# PF3D7_0935200 (Vacuolar protein sorting-associated protein 33, putative) in Plasmodium falciparum

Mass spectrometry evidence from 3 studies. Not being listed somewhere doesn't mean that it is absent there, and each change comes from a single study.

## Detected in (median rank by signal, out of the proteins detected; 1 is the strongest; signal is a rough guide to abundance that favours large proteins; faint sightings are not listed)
* gametocytes [#1500 of 4300 (1 study)]
* cultured cells [#1700 of 3800 (2 studies, 1600 to 1800)]
* asexual blood stage (Plasmodium falciparum with Homo sapiens) [#3400 of 5900 (1 study)]